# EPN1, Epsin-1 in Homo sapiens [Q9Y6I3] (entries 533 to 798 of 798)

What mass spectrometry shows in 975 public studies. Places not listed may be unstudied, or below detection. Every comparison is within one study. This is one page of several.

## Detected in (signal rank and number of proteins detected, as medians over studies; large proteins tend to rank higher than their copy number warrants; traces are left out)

- cultured cancer cells  rank 4100 of 8300 (1 study)
- Huh7 xenograft tumor (Homo sapiens with Mus musculus)  rank 3000 of 4400 (1 study)
- HaCaT cells  rank 3800 of 7100 (4 studies, 2600 to 4700)
- urinary bladder  rank 3000 of 4600 (1 study)
- leukemic stem/progenitor cells  rank 4000 of 7800 (1 study)
- 22Rv1 cells  rank 3200 of 5200 (5 studies, 2000 to 4000)
- liver metastasis  rank 3800 of 7000 (1 study)
- cardiac organoids  rank 3700 of 6600 (1 study)
- HPNE cells  rank 3200 of 4900 (1 study)
- KM12C cells  rank 3700 of 6800 (1 study)
- KYSE-270 cells  rank 4100 of 8300 (1 study)
- oral squamous cell carcinoma  rank 3100 of 4600 (1 study)
- bile duct  rank 3100 of 4600 (1 study)
- AGS cells  rank 3300 of 5300 (3 studies)
- WM239A cells  rank 3900 of 7200 (1 study)
- differentiated neural progenitor cells  rank 3500 of 5900 (1 study)
- MEL202 R625G-DEG cells  rank 4100 of 7900 (1 study)
- organotypic epidermis  rank 3700 of 6700 (1 study)
- OVCAR-8 cells  rank 3600 of 6000 (1 study)
- T-ALL cells  rank 4000 of 7500 (1 study)
- DAOY cells  rank 3900 of 7000 (1 study)
- low-grade serous ovarian carcinoma cell lines  rank 3400 of 5500 (1 study)
- Huh7 cells (Homo sapiens with MERS coronavirus)  rank 3800 of 6900 (1 study)
- KM12 cells  rank 3800 of 6700 (1 study)
- iPSC-derived cardiac cells  rank 3800 of 6800 (1 study)
- NB1 cells  rank 4300 of 8300 (2 studies, 4100 to 4500)
- umbilical vein endothelial cells  rank 3600 of 5900 (3 studies, 2900 to 3600)
- SIG-M5 cells  rank 3600 of 5800 (1 study)
- sperm  rank 3300 of 5000 (3 studies, 2500 to 3800)
- kidney tubules  rank 3300 of 5000 (1 study)
- N/TERT-1 keratinocytes  rank 4000 of 6900 (1 study)
- memory T cells  rank 3600 of 5500 (1 study)
- peripheral blood leukemia cells  rank 3600 of 5600 (3 studies, 2900 to 3800)
- OVCAR-3 cells  rank 4500 of 8700 (2 studies, 4300 to 4700)
- KM12SM cells  rank 4000 of 6700 (1 study)
- PLB-985 cells  rank 3800 of 5900 (1 study)
- A673 cells  rank 3800 of 5900 (2 studies, 3200 to 4300)
- SKM-1 cells  rank 3900 of 6000 (1 study)
- peripheral blood AML blasts  rank 3700 of 5500 (1 study)
- CD4+ T cells  rank 4400 of 7700 (2 studies, 3700 to 5100)
- IGROV1 cells  rank 3600 of 5200 (1 study)
- VCaP cells  rank 4200 of 7100 (1 study)
- MOLT-4 cells  rank 4000 of 6100 (1 study)
- QBI-293 cells  rank 4200 of 7000 (1 study)
- KCNR cells  rank 4800 of 8700 (1 study)
- JeKo-1 cells  rank 3800 of 5500 (1 study)
- OV81.2 cells  rank 4400 of 7200 (1 study)
- H460 cells  rank 4200 of 6500 (1 study)
- SW620 cells  rank 4300 of 6800 (3 studies, 3100 to 4500)
- SNU-423 cells  rank 4200 of 6600 (1 study)
- mobilized peripheral blood CD34+ cells  rank 4800 of 8300 (1 study)
- SW1463 cells  rank 4900 of 8600 (1 study)
- Hep3B2.1-7 cells  rank 4400 of 6600 (1 study)
- EBC-1 cells  rank 4600 of 7100 (1 study)
- Flp-In T-REx 293 cells  rank 5000 of 8300 (1 study)
- Mast97 cells  rank 5200 of 8700 (1 study)
- thoracic aorta  rank 4600 of 6800 (1 study)
- PSN1 cells  rank 5300 of 8900 (1 study)
- MAST109 cells  rank 5300 of 8700 (1 study)
- OV231 cells  rank 4900 of 7200 (1 study)
- SNU-C5 cells  rank 5500 of 8000 (1 study)
- SNU-C5 cells (Homo sapiens with Escherichia coli)  rank 6000 of 9100 (1 study)

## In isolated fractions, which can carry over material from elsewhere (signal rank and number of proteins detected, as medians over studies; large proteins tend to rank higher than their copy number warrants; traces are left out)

- hippocampus, extracellular vesicles  rank 48 of 870 (1 study)
- prefrontal cortex, extracellular vesicles  rank 60 of 820 (1 study)
- caudate nucleus, extracellular vesicles  rank 61 of 840 (1 study)
- retina, RIPA buffer extract  rank 420 of 4600 (1 study)
- hippocampus, RIPA buffer extract  rank 610 of 4200 (1 study)
- brain, total lysate  rank 320 of 1100 (1 study)
- T47D cells, mitochondria  rank 440 of 2100 (1 study)
- hippocampus, lysis buffer extract  rank 670 of 4300 (1 study)
- LAPC-4 cells, extracellular vesicles  rank 790 of 5600 (1 study)
- HEK293 cells, polysome fractions 11-20  rank 530 of 2300 (1 study)
- iPSC-derived motor neurons, synaptosomes  rank 680 of 3300 (1 study)
- retina, lysis buffer extract  rank 830 of 4400 (1 study)
- MCF-12F cells, mitochondria  rank 600 of 2100 (1 study)
- HEK293F cells, cytoplasm  rank 1100 of 5700 (1 study)
- NBL-S cells, plasma membrane  rank 1100 of 4800 (1 study)
- IMR-90 cells, soluble fraction  rank 1400 of 7100 (1 study)
- HBEC34-KT cells, culture medium  rank 1200 of 5000 (1 study)
- NLF cells, plasma membrane  rank 1100 of 4300 (1 study)
- MDA-MB-231 cells, membranes  rank 1200 of 4300 (1 study)
- brain white matter, myelin  rank 1300 of 4600 (1 study)
- cerebral cortex, synaptoneurosomes  rank 1500 of 5400 (1 study)
- NB-EBC1 cells, plasma membrane  rank 1500 of 5000 (1 study)
- angular gyrus, sarkosyl-insoluble fraction  rank 1800 of 7500 (1 study)
- glioblastoma cells, mitochondria-associated membranes  rank 1900 of 7500 (1 study)

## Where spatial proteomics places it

- cytosol  U2OS cells, iNeurons, iPSC-CMs
- cytosol, including cytoskeleton  HCC827 cells, U251 cells
- plasma membrane  HFFF2 cells, fibroblasts

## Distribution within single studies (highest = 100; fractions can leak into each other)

- MDA-MB-157 cells 100, MCF7 cells 61, HCC1143 cells 53, HCC1419 cells 53, down to BT-20 cells 39
- HCC1937 cells 100, SUM185PE cells 86, BT-549 cells 72, MDA-MB-453 cells 62, down to HCC1599 cells 43
- foreskin fibroblasts 100, induced pluripotent stem cells 57, embryoid bodies 48
- EOL-1 cells 100, MV4-11 cells 99, MOLM-13 cells 86, SET-2 cells 81, down to PLB-985 cells 35
- RPMI-7951 cells 100, A375 cells 82, SK-MEL-1 cells 72, SH-4 cells 42, down to G-361 cells 31
- TT cells 100, COR-L24 cells 83, SU.86.86 cells 53, KYSE-270 cells 30
- foreskin fibroblasts 100, embryonic stem cells 54, 2102Ep cells 35
- fractions of trophectoderm stem cells: extracellular vesicles 100, whole 53, nanovesicles 27
- RPE1 cells 100, HEK293T cells 60, U2OS cells 52, HCT116 cells 52
- SNU-387 cells 100, HLE cells 84, HLF cells 76, Hep3B cells 48, down to HepG2 cells 24
- NCI-H1975 cells 100, SK-MEL-147 cells 85, NCI-H2030 cells 65, K562 cells 63, down to SK-MEL-2 cells 27
- PANC-1 cells 100, MIA PaCa-2 cells 72, AsPC-1 cells 61, HPAC cells 48, down to Panc 10.05 cells 40
- SNU-387 cells 100, HLE cells 85, HLF cells 76, Hep3B cells 48, down to HepG2 cells 25
- NCI-H1975 cells culture medium 100, NCI-H23 cells culture medium 35, NCI-H1437 cells culture medium 31

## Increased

- human BT-549 breast cancer cells vs human MCF-10A breast epithelial cells | BT-549 triple-negative breast cancer cells vs non-tumorigenic MCF-10A cells | 18x (n=9)
- engineered cardiac microtissues from human embryonic stem cell-derived cardiomyocytes and fibroblasts | hESC-macrophage engraftment vs no macrophages, day 3 | 1.7x (n=7)
- human cerebral organoids derived from stem cells | day 70 vs day 0 of differentiation | 1.7x (n=4)
- human cerebral organoids derived from stem cells | day 120 vs day 0 of differentiation | 1.8x (n=4)
- 10-week cortical organoids differentiated from human induced pluripotent stem cells vs human induced pluripotent stem cells (UCLiOO017-A-1 line) | cortical organoids (IDMA medium) vs undifferentiated iPSCs | 1.7x (n=3)
- cultured human cells | FBL knockdown vs scrambled control, 48 h | 1.9x (n=3)
- cultured human cells | FBL knockdown vs scrambled control, 96 h | 1.5x (n=3)
- extracellular vesicles from human HEK-293T cells | TSPAN2 overexpression vs CD63 overexpression | 1.7x (n=3)
- extracellular vesicles from human HEK-293T cells | TSPAN3 overexpression vs CD63 overexpression | 1.7x (n=3)
- human imBMEP-A immortalized bone marrow erythroid progenitor cells | day 7 vs day 0 of differentiation | 1.7x (n=8)
- H9 human embryonic stem cells differentiating into induced neurons by NGN2 induction | day 12 vs day 0 of neuronal differentiation | 1.4x (n=2)
- human iPSC-derived NGN2-induced glial-free excitatory neurons (igNeurons) differentiated from iPSCs | day 40 neurons vs undifferentiated iPSCs | 2.1x (n=3)
- human iPSC-derived (KOLF2.1J) neurons differentiated for 21 days | HSV-1 (MOI 0.1, 5 days) vs mock infection | 1.6x (n=3)
- human Ff-I01 iPSCs differentiated into hepatocyte-like cells in 2D culture | day 17 of differentiation vs day 0 iPSCs | 1.6x (n=2)
- human jejunal enteroids derived from adult stem cells | apical-out suspension culture vs Matrigel culture, both in differentiation medium for 6 days | 1.9x (n=4)
- human K029A melanoma cells | chronic BRAF-inhibitor resistant vs parental, both DMSO-treated | 1.5x (n=3)
- human LUHMES cells differentiated towards neurons in culture | day 15 of differentiation vs day 0, wild type | 2.3x (n=3)
- human MCF7 breast cancer cells | STARD7 shRNA knockdown vs control shRNA | 1.6x (n=3)
- human MDA-MB-231 breast cancer cells vs human MCF-10A breast epithelial cells | MDA-MB-231 triple-negative breast cancer cells vs non-tumorigenic MCF-10A cells | 15x (n=9)
- WHO grade I meningioma tumour tissue from patients | formalin-fixed paraffin-embedded vs fresh frozen preservation | 1.7x (n=8)
- human PaTu-8988T pancreatic cancer cells | 5 uM brequinar (24 h) vs DMSO | 1.3x (n=3)
- human PC3 prostate cancer cells vs human RWPE-1 benign prostate epithelial cells | PC3 prostate cancer cells vs benign RWPE-1 cells, both in MEM | 2.4x (n=3)
- single human PC3 prostate cancer cells | cisplatin-induced drug-resistant cells vs parental | 2.6x (n=72)
- human RD-ES Ewing sarcoma cells with doxycycline-inducible EWSR1-FLI1 shRNA | doxycycline-induced EWSR1-FLI1 knockdown vs untreated | 1.7x (n=3)
- human SH-SY5Y neuroblastoma cells | differentiated vs undifferentiated, wild type | 1.5x (n=3)
- human SUM159 breast cancer cells | MZ1-resistant vs parental | 1.6x (n=4)
- formalin-fixed paraffin-embedded testis biopsies from men with azoospermia | Sertoli cell only syndrome vs obstructive azoospermia with normal spermatogenesis | 1.9x (n=9)
- human WI-38 fibroblast cells | aging vs control | 1.4x

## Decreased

- human A375 melanoma cells | CR-1-31-B (10 nM, 36 h) vs DMSO | 1.7x (n=4)
- BRAF-inhibitor-resistant human A375R melanoma cells selected with PLX4032 | CR-1-31-B (10 nM, 36 h) vs DMSO | 1.6x (n=4)
- primary B cells isolated from human peripheral blood and cultured | EBV infection (2 days) vs uninfected | 1.4x (n=3)
- primary B cells isolated from human peripheral blood and cultured | EBV infection (4 days) vs uninfected | 1.5x (n=3)
- primary B cells isolated from human peripheral blood and cultured | EBV infection (7 days) vs uninfected | 1.4x (n=3)
- primary B cells isolated from human peripheral blood and cultured | EBV infection (14 days) vs uninfected | 1.3x (n=3)
- primary B cells isolated from human peripheral blood and cultured | EBV infection (28 days) vs uninfected | 1.3x (n=3)
- human bone marrow-derived mesenchymal stromal cells expanded in culture | adipogenic differentiation (14 days) vs undifferentiated | 1.7x (n=5)
- 10-week cortical organoids differentiated from human induced pluripotent stem cells vs human induced pluripotent stem cells (UCLiOO017-A-1 line) | cortical organoids (BrainPhys medium) vs undifferentiated iPSCs | 1.6x (n=3)
- human Huh7 hepatoma cells | MERS-CoV infection (24 h) vs mock | 1.3x (n=3)
- human induced pluripotent stem cells 201B7 vs human dermal fibroblasts HDF1388 in culture | iPSC 201B7 vs parental dermal fibroblasts | 13x (n=3)
- small extracellular vesicles from the supernatant of human iPSC-derived astrocytes | JC polyomavirus infection (day 14) vs mock infection | 1.5x (n=4)
- human iPSC-derived cardiomyocytes | day 60 vs day 5 of maturation, cTnC D65A mutant | 3.5x (n=3)
- human Ff-I01 iPSCs differentiated into hepatocyte-like cells in 2D culture | day 7 of differentiation vs day 0 iPSCs | 1.3x (n=3)
- human MCF-7 breast cancer cells FACS-sorted from 3D spheroids | co-culture with neural progenitor cells vs spheroids alone | 1.8x (n=4)
- human SW620 colorectal adenocarcinoma cells vs human SW480 colorectal adenocarcinoma cells | SW620 vs SW480 cells | 1.3x (n=3)
- undifferentiated human THP-1 monocytic cells | 20 nm ammonium gold nanoparticles (15 µg/mL, 24 h) vs untreated | 2x (n=3)
- PMA-differentiated human THP-1 macrophages vs human THP-1 cells | PMA-differentiated M0 macrophages vs undifferentiated THP-1 monocytes | 1.5x (n=3)
- tissue-engineered human veins | reconditioning with whole blood vs decellularized | 1.6x (n=15)

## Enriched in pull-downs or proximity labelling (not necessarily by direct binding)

- anti-HA pull-downs from human A549 cells expressing HA-tagged viral proteins | HA-SARS-CoV ORF9b pull-down vs control pull-down | 7.4x (n=4)
- PhastID proximity-labeling streptavidin pull-downs from human A549 cells | wild-type KRAS PhastID pull-down vs no-bait control | 27x (n=3)
- PhastID proximity-labeling streptavidin pull-downs from human A549 cells | KRAS G12C PhastID pull-down vs no-bait control | 25x (n=3)
- PhastID proximity-labeling streptavidin pull-downs from human A549 cells | KRAS G12D PhastID pull-down vs no-bait control | 38x (n=3)
- streptavidin pull-downs of biotinylated proteins from human A549 cells expressing epsin 1-v5-TurboID vs streptavidin pull-downs of biotinylated proteins from human A549 cells expressing GFP-v5-TurboID | epsin 1-TurboID vs GFP-TurboID, both uninfected | 1800x (n=3)
- streptavidin pull-downs of biotinylated proteins from human A549 cells expressing epsin 1-v5-TurboID vs streptavidin pull-downs of biotinylated proteins from human A549 cells expressing GFP-v5-TurboID | epsin 1-TurboID vs GFP-TurboID, both infected with influenza A virus | 4800x (n=3)
- pull-downs with NeutrAvidin beads from lysates of human bone marrow stromal cells | 6psHA pull-down vs biotin alone | 2.1x (n=5)
- GFP pull-downs from human cells | full-length MKLP2-GFP pull-down vs GFP alone | quantified only in MKLP2 full-length (n=3)
- BirA*-FLAG bait BioID streptavidin pull-downs from human Flp-In T-REx 293 cells | Kir2.1 Δ314-315 mutant BioID vs transmembrane control BioID | 6x (n=3)
- anti-HA pull-downs from human HEK293 cells | P44L HA-N-MYC pull-down vs control pull-down | quantified only in P44L N-MYC (n=2)
- streptavidin pull-downs from human HEK293T (Flp-In T-REx 293) cells with tetracycline-induced expression of the biotin ligase BirA*, grown with biotin | PSMC2-BirA* pull-down vs BirA* alone | 4.2x (n=4)
- streptavidin pull-downs of biotinylated proteins from human HEK293T cells | APEX2-HspB2 with equimolar HspB3 vs APEX2-NLS control | 3.2x (n=2)
- streptavidin pull-downs of biotinylated proteins from human HEK-293T cells transduced with lentiviral constructs | TurboID::SQSTM1 pull-down vs TurboID alone | 2.9x (n=4)
- immunoprecipitates from human induced pluripotent stem cells | anti-G9a pull-down vs control IgG pull-down | quantified only in G9a IP (n=3, technical repeats)
- streptavidin pull-downs of biotinylated proteins from human MRC-5/hTERT lung fibroblasts expressing TurboID fusions | IFNAR1-TurboID vs Lyn11-GFP-TurboID, both with IFN-α2 for 20 min | 2.3x (n=3)
- anti-MFN2 immunoprecipitations from human MShef11 embryonic stem cells vs anti-IgG control immunoprecipitations from human MShef11 embryonic stem cells | MFN2 pull-down vs IgG control pull-down, in wild-type cells | 2.3x (n=3)
- anti-FLAG pull-downs from human RCC4 cells | Flag-VHL pull-down vs control pull-down | quantified only in Flag-VHL (n=3)

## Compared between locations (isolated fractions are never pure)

- Homo sapiens | embryonal carcinoma cells vs foreskin fibroblasts | 2.5x lower (n=3)
- Homo sapiens A549 cells | late vs early endosomes, infected without amphotericin B | 2.3x lower (n=3)
- archival FFPE triple-negative breast cancer tissue, laser-microdissected cellular neighborhoods | immune-enriched vs tumor-enriched cellular neighborhood | 1.9x higher (n=4)
- Homo sapiens | cancer-associated fibroblasts vs cancer cell lines | 1.9x higher (n=3)
- cortical brain tissue of healthy adult humans | isolated cerebral vessels vs bulk cortical tissue | 5x lower (n=4)
- Homo sapiens | embryonic stem cells vs foreskin fibroblasts | 1.8x lower (n=3)
- Homo sapiens | fibroblasts vs iPSCs | 1.8x higher (n=3)
- Homo sapiens foreskin fibroblasts | nuclear vs cytoplasmic fraction, mock-infected | 1.8x higher (n=3)
- Homo sapiens | immortalized HCMEC/D3 cells vs primary HBMVEC | 1.6x lower (n=3)
- Homo sapiens HEK293F cells | nuclear fraction vs cytoplasmic fraction | 2x lower (n=4)
- Homo sapiens | HepG2 cells vs PH5CH hepatocytes | 1.6x lower (n=3)
- Homo sapiens | HLE cells vs PH5CH hepatocytes | 2x higher (n=3)
- Homo sapiens | hiPS cells vs HEK293 cells, both carrying inducible KRAB-dCas9 | 2.7x higher (n=3)
- Homo sapiens iPSC-derived cortical neurons | neurites vs somata, wild-type ZNF804A | 2.6x higher (n=5)
- sorted cells of the IDH1-mutant astrocytoma-derived line LGG275 after growth factor withdrawal | CD44-negative GLAST-negative oligodendrocyte-like cells vs CD44-positive GLAST-positive astrocyte-like cells | 1.6x lower (n=3)
- Homo sapiens | stroma vs tumor epithelium | 1.5x higher (n=15)
- Homo sapiens | RKO cells vs iPSCs | 1.3x higher (n=3)
- Homo sapiens trophectoderm stem cells | extruded nanovesicles vs whole cell lysate | 2.3x lower (n=5)
- Homo sapiens trophectoderm stem cells | extracellular vesicles vs whole cell lysate | 1.8x higher (n=6)

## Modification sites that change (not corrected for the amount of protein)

- K107 ubiquitylation (GlyGly on lysine) (Q9Y6I3): left atrial appendage tissue of patients undergoing cardiac valve surgery | atrial fibrillation vs sinus rhythm | 3.8x higher (n=3)
- K117 ubiquitylation (GlyGly on lysine) (Q9Y6I3): left atrial appendage tissue of patients undergoing cardiac valve surgery | atrial fibrillation vs sinus rhythm | 2.4x higher (n=3)
- K128 ubiquitylation (GlyGly on lysine) (Q9Y6I3): left atrial appendage tissue of patients undergoing cardiac valve surgery | atrial fibrillation vs sinus rhythm | 1.9x higher (n=3)
- K128 ubiquitination (GlyGly on lysine) (Q9Y6I3): human TMD8 B-cell lymphoma cells | CSK inhibitor (5 min) vs DMSO | 2.4x higher (n=2)
- K246 ubiquitylation (GlyGly on lysine) (Q9Y6I3): left atrial appendage tissue of patients undergoing cardiac valve surgery | atrial fibrillation vs sinus rhythm | 1.5x higher (n=3)
- K86 ubiquitination (GlyGly on lysine) (Q9Y6I3): human TMD8 B-cell lymphoma cells | CSK inhibitor (5 min) vs DMSO | 1.9x higher (n=2)
- S417 phosphorylation (Q9Y6I3): human PANC-1 pancreatic carcinoma cells | vvDD-IL2 vaccinia virus infection vs mock | 1.3x higher (n=4)
- S419 phosphorylation (Q9Y6I3): washed blood platelets from healthy adult volunteers | CRP-XL (10 µg/ml, 5 min) vs resting | 1.5x lower (n=5)
- S419 phosphorylation (Q9Y6I3): human cardiac myocytes (HCM) in culture | 10% serum (10 min) vs untreated | 140x higher (n=4)
- S420 phosphorylation (Q9Y6I3): washed blood platelets from healthy adult volunteers | CRP-XL (10 µg/ml, 5 min) vs resting | 1.4x lower (n=5)
- S420 phosphorylation (Q9Y6I3): human HaCaT cells | 10% serum (10 min) vs untreated | 41x lower (n=4)
- S420 phosphorylation (Q9Y6I3): human T24 bladder cancer cells | hypoxia and glucose deprivation vs normoxia and glucose-replete | 35x higher (n=3)
- S435 phosphorylation (Q9Y6I3): human BL-2 Burkitt lymphoma cells | 30 min anti-IgM stimulation vs unstimulated, both with DMSO solvent | 1.6x higher (n=2)
- S435 phosphorylation (Q9Y6I3): human BT-474 cells | 10% serum (10 min) vs untreated | 1.7x higher (n=4)
- S435 phosphorylation (Q9Y6I3): human DLD-1 cells | 10% serum (10 min) vs untreated | 2.1x higher (n=4)
- S435 phosphorylation (Q9Y6I3): human NCI-H358 lung cancer cells | MRTX1257 (24 h) vs DMSO | 1.6x lower (n=4)
- S435 phosphorylation (Q9Y6I3): human HCT116 cells | Salmonella infection (30 min) vs uninfected | 2x higher (n=3)
- S435 phosphorylation (Q9Y6I3): human foreskin fibroblast HFF-1 cells | monkeypox virus infection (24 h) vs mock | 4.6x higher (n=5)
- S435 phosphorylation (Q9Y6I3): human MIA PaCa-2 pancreatic cancer cells | MRTX1257 (24 h) vs DMSO | 1.4x lower (n=4)
- S435 phosphorylation (Q9Y6I3): human OVCAR5 ovarian cancer cells | cisplatin for 24 h vs untreated, V5 control cells | 2.1x higher (n=4)
- S435 phosphorylation (Q9Y6I3): differentiated human SGBS adipocytes at day 12 vs human SGBS preadipocytes | differentiated adipocytes (solvent) vs preadipocytes | 2.1x lower (n=4)
- S435 phosphorylation (Q9Y6I3): human skin-derived mast cells cultured from skin | SCF (8 min) vs untreated | 4.9x higher (n=3)
- S435 phosphorylation (Q9Y6I3): human skin-derived mast cells cultured from skin | SCF (30 min) vs untreated | 13x higher (n=3)
- S435 phosphorylation (Q9Y6I3): human skin-derived mast cells cultured from foreskin tissue | SCF (8 min) vs untreated | 4.9x higher (n=3)
- S435 phosphorylation (Q9Y6I3): human skin-derived mast cells cultured from foreskin tissue | SCF (30 min) vs untreated | 13x higher (n=3)
- S435 phosphorylation (Q9Y6I3): human SW837 colorectal cancer cells | MRTX1257 (72 h) vs DMSO | 1.5x lower (n=4)
- S435 phosphorylation (Q9Y6I3): human U251 glioblastoma cells | 10 µM L41 (72 h) vs untreated | 1.6x higher (n=4)
- S435 phosphorylation (Q9Y6I3): human U251 glioblastoma cells | 10 µM ALGERNON (72 h) vs untreated | 1.6x higher (n=4)
- S435 phosphorylation (Q9Y6I3): human WM239a melanoma cells stably expressing BRAF V600E | trametinib (1 µM, 2 h) vs DMSO | 3x lower (n=4)
- S447 phosphorylation (Q9Y6I3): human cardiac myocytes (HCM) in culture | 10% serum (10 min) vs untreated | 1.6x higher (n=4)
- S447 phosphorylation (Q9Y6I3): human DLD-1 cells | 10% serum (10 min) vs untreated | 2.2x higher (n=4)
- S447 phosphorylation (Q9Y6I3): human HaCaT cells | 10% serum (10 min) vs untreated | 1.8x higher (n=4)
- S454 phosphorylation (Q9Y6I3): human BL-2 Burkitt lymphoma cells | 30 min anti-IgM stimulation vs unstimulated, both with DMSO solvent | 1.6x higher (n=2)
- S454 phosphorylation (Q9Y6I3): washed blood platelets from healthy adult volunteers | CRP-XL (10 µg/ml, 5 min) vs resting | 2.1x higher (n=5)
- S454 phosphorylation (Q9Y6I3): human BT-474 cells | 10% serum (10 min) vs untreated | 2x higher (n=4)
- S454 phosphorylation (Q9Y6I3): human cardiac myocytes (HCM) in culture | 10% serum (10 min) vs untreated | 2.9x higher (n=4)
- S454 phosphorylation (Q9Y6I3): human DLD-1 cells | 10% serum (10 min) vs untreated | 3.2x higher (n=4)
- S454 phosphorylation (Q9Y6I3): FACS-sorted erythroid cells from in vitro differentiation of human CD34+ hematopoietic stem and progenitor cells | orthochromatic stage vs polychromatophilic stage | 2.8x higher (n=4)
- S454 phosphorylation (Q9Y6I3): human HaCaT cells | 10% serum (10 min) vs untreated | 4x higher (n=4)
- S454 phosphorylation (Q9Y6I3): human HMEC-1 microvascular endothelial cells | calcium ionophore-derived EVs (30 min) vs PBS | 2.2x higher (n=3)
- S454 phosphorylation (Q9Y6I3): human Jurkat T cells | activation for 15 min vs unstimulated | 2.4x higher (n=3)
- S454 phosphorylation (Q9Y6I3): human Jurkat T cells | activation for 18 h vs unstimulated | 2x higher (n=3)
- S454 phosphorylation (Q9Y6I3): human MIA PaCa-2 cells | 10% serum (10 min) vs untreated | 2x higher (n=4)
- S454 phosphorylation (Q9Y6I3): human ML-1 cells | 10% serum (10 min) vs untreated | 2.3x higher (n=4)
- S454 phosphorylation (Q9Y6I3): human RPE1 epithelial cells | DYRK1B-SFB overexpression (doxycycline, 36 h) vs DYRK1B control line | 1.5x higher (n=2)
- S454 phosphorylation (Q9Y6I3): human RPE-1 retinal pigment epithelial cells | DYRK1A(WT)-SFB overexpression vs parental | 1.8x higher (n=4)
- S454 phosphorylation (Q9Y6I3): human RPE-1 retinal pigment epithelial cells | kinase-dead DYRK1A(K188R)-SFB vs wild-type DYRK1A-SFB overexpression | 1.4x lower (n=4)
- S454 phosphorylation (Q9Y6I3): human skin-derived mast cells cultured from skin | SCF (8 min) vs untreated | 6.2x higher (n=3)
- S454 phosphorylation (Q9Y6I3): human skin-derived mast cells cultured from skin | SCF (30 min) vs untreated | 10x higher (n=3)
- S454 phosphorylation (Q9Y6I3): human skin-derived mast cells cultured from foreskin tissue | SCF (8 min) vs untreated | 6.2x higher (n=3)
- S454 phosphorylation (Q9Y6I3): human skin-derived mast cells cultured from foreskin tissue | SCF (30 min) vs untreated | 10x higher (n=3)
- S473 phosphorylation (Q9Y6I3): human RPE-1 retinal pigment epithelial cells | DYRK1A(WT)-SFB overexpression vs parental | 4.2x higher (n=4)
- S473 phosphorylation (Q9Y6I3): human RPE-1 retinal pigment epithelial cells | kinase-dead DYRK1A(K188R)-SFB vs wild-type DYRK1A-SFB overexpression | 2.5x lower (n=4)
- S536 phosphorylation (Q9Y6I3): human cardiac myocytes (HCM) in culture | 10% serum (10 min) vs untreated | 3.7x lower (n=4)
- S536 phosphorylation (Q9Y6I3): human HaCaT cells | 10% serum (10 min) vs untreated | 2.5x lower (n=4)
- S536 phosphorylation (Q9Y6I3): human ML-1 cells | 10% serum (10 min) vs untreated | 1.5x lower (n=4)
- T460 phosphorylation (Q9Y6I3): human A549 cells | HBSS starvation (1 h) vs fed DMEM | 1.5x lower (n=6)
- T460 phosphorylation (Q9Y6I3): human cardiac myocytes (HCM) in culture | 10% serum (10 min) vs untreated | 2x lower (n=4)
- T460 phosphorylation (Q9Y6I3): human RPE1 epithelial cells | DYRK1B-SFB overexpression (doxycycline, 36 h) vs DYRK1B control line | 2.4x higher (n=2)
- T460 phosphorylation (Q9Y6I3): human RPE-1 retinal pigment epithelial cells | DYRK1A(WT)-SFB overexpression vs parental | 1.9x higher (n=4)
- T460 phosphorylation (Q9Y6I3): human RPE-1 retinal pigment epithelial cells | kinase-dead DYRK1A(K188R)-SFB vs wild-type DYRK1A-SFB overexpression | 2.4x lower (n=4)
- T460 phosphorylation (Q9Y6I3): human WTC11 induced pluripotent stem cells in pluripotency medium | hypertonic shock for 5 min vs untreated control | 8.6x higher (n=4)
- T462 phosphorylation (Q9Y6I3): human ML-1 cells | 10% serum (10 min) vs untreated | 1.6x lower (n=4)
- T464 phosphorylation (Q9Y6I3): human cardiac myocytes (HCM) in culture | 10% serum (10 min) vs untreated | 81x lower (n=4)
- T464 phosphorylation (Q9Y6I3): human OVCAR5 ovarian cancer cells | cisplatin for 24 h vs untreated, V5-CT45 cells | quantified only in CT45 cisplatin 24h (n=4)
- T464 phosphorylation (Q9Y6I3): human RPE1 epithelial cells | DYRK1B-SFB overexpression (doxycycline, 36 h) vs DYRK1B control line | 2.3x lower (n=2)
- T470 phosphorylation (Q9Y6I3): human cardiac myocytes (HCM) in culture | 10% serum (10 min) vs untreated | 2.9x lower (n=4)
- T470 phosphorylation (Q9Y6I3): human DLD-1 cells | 10% serum (10 min) vs untreated | 2.1x lower (n=4)
- T470 phosphorylation (Q9Y6I3): human HaCaT cells | 10% serum (10 min) vs untreated | 1.7x lower (n=4)
- T470 phosphorylation (Q9Y6I3): human HCT116 cells | Salmonella infection (30 min) vs uninfected | 1.7x lower (n=3)
- T470 phosphorylation (Q9Y6I3): human MIA PaCa-2 cells | 10% serum (10 min) vs untreated | 1.6x lower (n=4)
- T470 phosphorylation (Q9Y6I3): human ML-1 cells | 10% serum (10 min) vs untreated | 2.3x lower (n=4)
- T470 phosphorylation (Q9Y6I3): human PANC-1 pancreatic carcinoma cells | vvDD-IL2 vaccinia virus infection vs mock | 3.1x lower (n=4)
- T470 phosphorylation (Q9Y6I3): differentiated human SGBS adipocytes at day 12 vs human SGBS preadipocytes | differentiated adipocytes (solvent) vs preadipocytes | 2.8x higher (n=4)
- T470 phosphorylation (Q9Y6I3): human U251 glioblastoma cells | 10 µM ALGERNON (72 h) vs untreated | 4.5x lower (n=4)
- T470 phosphorylation (Q9Y6I3): human U251 glioblastoma cells carrying doxycycline-inducible shRNA | DYRK1A knockdown (doxycycline 72 h) vs same cells without doxycycline | 2.8x lower (n=4)
- T470 phosphorylation (Q9Y6I3): human U251 glioblastoma cells carrying doxycycline-inducible shRNA | DYRK1A shRNA vs scramble control, both with doxycycline for 72 h | 2.7x lower (n=4)
- T470 phosphorylation (Q9Y6I3): human WTC11 induced pluripotent stem cells in pluripotency medium | hypertonic shock for 5 min vs untreated control | 4.6x higher (n=4)
- T494 phosphorylation (Q9Y6I3): human OVCAR5 ovarian cancer cells | cisplatin for 24 h vs untreated, V5 control cells | 1.9x lower (n=4)
- T494 phosphorylation (Q9Y6I3): human PANC-1 pancreatic carcinoma cells | vvDD-IL2 vaccinia virus infection vs mock | 1.6x lower (n=4)